## mprF, Phosphatidylglycerol lysyltransferase in Staphylococcus aureus

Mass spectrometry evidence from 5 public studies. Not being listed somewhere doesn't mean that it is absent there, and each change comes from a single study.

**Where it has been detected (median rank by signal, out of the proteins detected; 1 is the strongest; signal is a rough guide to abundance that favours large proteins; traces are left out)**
- cultured cells [no. 940 of 1600 (4 studies, 900 to 1200)]

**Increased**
- ciprofloxacin-resistant Staphylococcus aureus (strain NCTC 8325 background); A549 cell infection environment vs TSB medium: 1.8x (n=3)
- ciprofloxacin-sensitive Staphylococcus aureus (strain NCTC 8325 background); A549 cell infection environment vs TSB medium: 1.7x (n=3)
- Staphylococcus aureus USA300 JE2 strains grown in Mueller-Hinton broth; monensin-resistant mutant 3 vs susceptible parent strain: 1.3x (n=2)
- Staphylococcus aureus USA300 JE2 strains grown in Mueller-Hinton broth; monensin-resistant mutant 4 vs susceptible parent strain: 1.3x (n=2)

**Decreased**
- Staphylococcus aureus NCTC 8325 cells grown in B medium; sorafenib-resistant isolate (1st) vs wild type: 15x (n=4)
- Staphylococcus aureus NCTC 8325 cells grown in B medium; sorafenib-resistant isolate (2nd) vs wild type: 14x (n=4)
- Staphylococcus aureus NCTC 8325 cells grown in B medium; sorafenib-resistant isolate (3rd) vs wild type: 7.1x (n=4)